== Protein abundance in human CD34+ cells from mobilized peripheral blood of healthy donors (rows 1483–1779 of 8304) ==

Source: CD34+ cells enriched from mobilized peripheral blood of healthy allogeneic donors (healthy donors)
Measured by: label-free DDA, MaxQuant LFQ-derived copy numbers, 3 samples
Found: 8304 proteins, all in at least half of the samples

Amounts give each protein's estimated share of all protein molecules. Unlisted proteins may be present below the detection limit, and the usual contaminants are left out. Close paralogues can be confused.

1483. DDX19A: 6.4 ppm
1484. PEA15: 6.4 ppm
1485. RANGAP1: 6.4 ppm
1486. GMDS: 6.4 ppm
1487. GNB1: 6.4 ppm
1488. MACROD1: 6.4 ppm
1489. TOMM7: 6.4 ppm
1490. MRPS23: 6.4 ppm
1491. ERO1A: 6.3 ppm
1492. LZTFL1: 6.3 ppm
1493. ENOPH1: 6.3 ppm
1494. RRBP1: 6.3 ppm
1495. ACAD9: 6.3 ppm
1496. PBXIP1: 6.3 ppm
1497. EIF4A2: 6.3 ppm
1498. EHD1: 6.3 ppm
1499. RFC3: 6.3 ppm
1500. MCRIP1: 6.3 ppm
1501. TOMM40: 6.3 ppm
1502. CDKN2AIP: 6.3 ppm
1503. ARHGAP4: 6.3 ppm
1504. FLOT1: 6.3 ppm
1505. U2SURP: 6.3 ppm
1506. CAB39: 6.3 ppm
1507. NACA: 6.3 ppm
1508. CMC2: 6.3 ppm
1509. BCAS2: 6.3 ppm
1510. TFG: 6.2 ppm
1511. MPST: 6.2 ppm
1512. HOPX: 6.2 ppm
1513. NDUFV3: 6.2 ppm
1514. COA4: 6.1 ppm
1515. PFDN4: 6.1 ppm
1516. FUBP3: 6.1 ppm
1517. LETM1: 6.1 ppm
1518. RMDN1: 6.1 ppm
1519. ALDH16A1: 6.1 ppm
1520. STK4: 6.1 ppm
1521. GFUS: 6.1 ppm
1522. RBM25: 6.1 ppm
1523. ALDH4A1: 6.1 ppm
1524. SARS2: 6.1 ppm
1525. SRP68: 6.1 ppm
1526. CNN3: 6.1 ppm
1527. FXN: 6 ppm
1528. WDR77: 6 ppm
1529. CAPRIN1: 6 ppm
1530. MYO1G: 6 ppm
1531. CA2: 6 ppm
1532. BCCIP: 6 ppm
1533. UBQLN4: 6 ppm
1534. METAP2: 6 ppm
1535. HCFC1: 6 ppm
1536. CNPY3: 6 ppm
1537. MRPL23: 6 ppm
1538. POLR2D: 6 ppm
1539. EBNA1BP2: 6 ppm
1540. COPS5: 6 ppm
1541. NT5C: 6 ppm
1542. MPI: 6 ppm
1543. RGS10: 6 ppm
1544. PPP1R8: 6 ppm
1545. OSGEP: 5.9 ppm
1546. ACYP1: 5.9 ppm
1547. TP53RK: 5.9 ppm
1548. RFC5: 5.9 ppm
1549. UBE2E3: 5.9 ppm
1550. SCP2: 5.9 ppm
1551. ANXA3: 5.9 ppm
1552. ADSL: 5.9 ppm
1553. CPT2: 5.9 ppm
1554. LCP2: 5.9 ppm
1555. UBL4A: 5.9 ppm
1556. ACAA1: 5.9 ppm
1557. USO1: 5.9 ppm
1558. NUDT2: 5.9 ppm
1559. NDUFB7: 5.9 ppm
1560. PACSIN2: 5.9 ppm
1561. PTER: 5.9 ppm
1562. UPF1: 5.8 ppm
1563. ATP6V1F: 5.8 ppm
1564. EXOSC8: 5.8 ppm
1565. SEPTIN1: 5.8 ppm
1566. PRPF4: 5.8 ppm
1567. NUDT16: 5.8 ppm
1568. PRKACA: 5.8 ppm
1569. DNAJB11: 5.8 ppm
1570. TST: 5.8 ppm
1571. MCCC1: 5.8 ppm
1572. OSTF1: 5.8 ppm
1573. PSMB7: 5.8 ppm
1574. PTRHD1: 5.8 ppm
1575. KIF2A: 5.8 ppm
1576. DNPEP: 5.8 ppm
1577. SEPHS1: 5.7 ppm
1578. STAT3: 5.7 ppm
1579. ZNF428: 5.7 ppm
1580. EXOSC1: 5.7 ppm
1581. MAX: 5.7 ppm
1582. ERG: 5.7 ppm
1583. ADISSP: 5.7 ppm
1584. GNG7: 5.7 ppm
1585. TCERG1: 5.7 ppm
1586. CSNK2A1: 5.7 ppm
1587. CTSC: 5.7 ppm
1588. PRPF38A: 5.7 ppm
1589. SEC23A: 5.7 ppm
1590. SAR1A: 5.7 ppm
1591. TRAPPC3: 5.6 ppm
1592. SNAPIN: 5.6 ppm
1593. EXOSC7: 5.6 ppm
1594. TRIR: 5.6 ppm
1595. HLA-DQA2: 5.6 ppm
1596. TOMM20: 5.6 ppm
1597. NUP54: 5.6 ppm
1598. MRTO4: 5.6 ppm
1599. FLII: 5.6 ppm
1600. DCTN3: 5.6 ppm
1601. F11R: 5.6 ppm
1602. CORO7: 5.6 ppm
1603. IAH1: 5.6 ppm
1604. RAVER1: 5.6 ppm
1605. CASP3: 5.6 ppm
1606. WASF2: 5.6 ppm
1607. EIF4B: 5.5 ppm
1608. CCAR1: 5.5 ppm
1609. QDPR: 5.5 ppm
1610. AGPS: 5.5 ppm
1611. SAFB: 5.5 ppm
1612. DNPH1: 5.5 ppm
1613. POLR2C: 5.5 ppm
1614. SMARCD2: 5.5 ppm
1615. DIAPH1: 5.5 ppm
1616. LYN: 5.5 ppm
1617. TRA2A: 5.5 ppm
1618. GSDMD: 5.5 ppm
1619. MPP1: 5.5 ppm
1620. NOP2: 5.5 ppm
1621. GABARAP: 5.5 ppm
1622. COPS3: 5.5 ppm
1623. MRPL9: 5.5 ppm
1624. PLCL2: 5.5 ppm
1625. SRP72: 5.5 ppm
1626. ACSF3: 5.4 ppm
1627. GBP2: 5.4 ppm
1628. KCTD12: 5.4 ppm
1629. NCF4: 5.4 ppm
1630. ADPRS: 5.4 ppm
1631. HDHD2: 5.4 ppm
1632. ABRACL: 5.4 ppm
1633. BCKDHA: 5.4 ppm
1634. AP3S1: 5.4 ppm
1635. SH3GLB1: 5.4 ppm
1636. UBA6: 5.4 ppm
1637. DGLUCY: 5.4 ppm
1638. TNPO1: 5.4 ppm
1639. GM2A: 5.4 ppm
1640. PLEC: 5.4 ppm
1641. LAMTOR2: 5.4 ppm
1642. POLR2L: 5.4 ppm
1643. METAP1: 5.4 ppm
1644. MRPS22: 5.4 ppm
1645. HPX: 5.3 ppm
1646. CPOX: 5.3 ppm
1647. RO60: 5.3 ppm
1648. CREB1: 5.3 ppm
1649. CHMP4B: 5.3 ppm
1650. LYAR: 5.3 ppm
1651. COA6: 5.3 ppm
1652. CYB5A: 5.3 ppm
1653. RRS1: 5.3 ppm
1654. GCN1: 5.3 ppm
1655. ARHGEF6: 5.3 ppm
1656. PM20D2: 5.3 ppm
1657. PAPSS1: 5.3 ppm
1658. CYB5R1: 5.3 ppm
1659. YRDC: 5.3 ppm
1660. PLRG1: 5.3 ppm
1661. PITRM1: 5.3 ppm
1662. RAB21: 5.3 ppm
1663. ARL8B: 5.3 ppm
1664. MOB4: 5.2 ppm
1665. ASMTL: 5.2 ppm
1666. PIP4K2A: 5.2 ppm
1667. IDH3B: 5.2 ppm
1668. STRBP: 5.2 ppm
1669. CHMP2A: 5.2 ppm
1670. SZRD1: 5.2 ppm
1671. ILKAP: 5.2 ppm
1672. AP2A2: 5.2 ppm
1673. CLINT1: 5.2 ppm
1674. BRIX1: 5.2 ppm
1675. SEC31A: 5.2 ppm
1676. BSG: 5.2 ppm
1677. CTPS1: 5.2 ppm
1678. LRBA: 5.2 ppm
1679. ALDH5A1: 5.2 ppm
1680. MRPL53: 5.2 ppm
1681. SF3A2: 5.2 ppm
1682. YY2: 5.1 ppm
1683. DCTN1: 5.1 ppm
1684. PPP1R14B: 5.1 ppm
1685. PABPN1L: 5.1 ppm
1686. COPS7B: 5.1 ppm
1687. CLC: 5.1 ppm
1688. STT3B: 5.1 ppm
1689. RUFY1: 5.1 ppm
1690. PUS1: 5.1 ppm
1691. GCHFR: 5.1 ppm
1692. ATL3: 5.1 ppm
1693. MAP2K3: 5.1 ppm
1694. MEMO1: 5.1 ppm
1695. SYNJ2BP: 5.1 ppm
1696. TPMT: 5.1 ppm
1697. CTBP1: 5.1 ppm
1698. TRIAP1: 5.1 ppm
1699. FHIT: 5.1 ppm
1700. DAP3: 5 ppm
1701. DRAP1: 5 ppm
1702. NCBP2: 5 ppm
1703. CWC15: 5 ppm
1704. SPCS2: 5 ppm
1705. PSMD14: 5 ppm
1706. M6PR: 5 ppm
1707. PRPF40A: 5 ppm
1708. NAA15: 5 ppm
1709. IKZF1: 5 ppm
1710. WDR12: 5 ppm
1711. SMARCA2: 5 ppm
1712. FMNL1: 5 ppm
1713. MRPL24: 5 ppm
1714. PDS5B: 5 ppm
1715. ALDH18A1: 5 ppm
1716. CHAMP1: 5 ppm
1717. GPS1: 5 ppm
1718. TCOF1: 5 ppm
1719. JPT1: 4.9 ppm
1720. PPP5C: 4.9 ppm
1721. FASN: 4.9 ppm
1722. ZC3H15: 4.9 ppm
1723. EXOSC2: 4.9 ppm
1724. HDGFL3: 4.9 ppm
1725. GLS: 4.9 ppm
1726. MAD2L1: 4.9 ppm
1727. MYG1: 4.9 ppm
1728. GBE1: 4.9 ppm
1729. UNC13D: 4.9 ppm
1730. CHD4: 4.9 ppm
1731. GSTM3: 4.9 ppm
1732. EXOSC4: 4.9 ppm
1733. ATAD3B: 4.9 ppm
1734. NUBP2: 4.9 ppm
1735. DDRGK1: 4.9 ppm
1736. AHCYL1: 4.9 ppm
1737. KTN1: 4.9 ppm
1738. EIF2AK2: 4.8 ppm
1739. TIA1: 4.8 ppm
1740. IL18: 4.8 ppm
1741. PPCS: 4.8 ppm
1742. PDHX: 4.8 ppm
1743. CES1: 4.8 ppm
1744. UBA7: 4.8 ppm
1745. COPG1: 4.8 ppm
1746. FDXR: 4.8 ppm
1747. AVEN: 4.8 ppm
1748. TBL1XR1: 4.8 ppm
1749. NXF1: 4.8 ppm
1750. CASP6: 4.8 ppm
1751. MRPL17: 4.8 ppm
1752. ALAD: 4.8 ppm
1753. KGD4: 4.8 ppm
1754. IGHG3: 4.8 ppm
1755. PTPN1: 4.8 ppm
1756. AMPD2: 4.8 ppm
1757. ORM1: 4.8 ppm
1758. COPG2: 4.8 ppm
1759. PRPF3: 4.8 ppm
1760. THOC3: 4.8 ppm
1761. G3BP2: 4.7 ppm
1762. DTD1: 4.7 ppm
1763. CHP1: 4.7 ppm
1764. NUDCD1: 4.7 ppm
1765. MAP1S: 4.7 ppm
1766. PQBP1: 4.7 ppm
1767. DHRS4: 4.7 ppm
1768. ISG15: 4.7 ppm
1769. IARS2: 4.7 ppm
1770. MRPL13: 4.7 ppm
1771. KDM1A: 4.7 ppm
1772. SF3B4: 4.7 ppm
1773. GMFB: 4.7 ppm
1774. ATP1B3: 4.7 ppm
1775. CKAP4: 4.7 ppm
1776. DNASE2: 4.7 ppm
1777. EXOSC10: 4.7 ppm
1778. SCO1: 4.7 ppm
1779. DDAH1: 4.7 ppm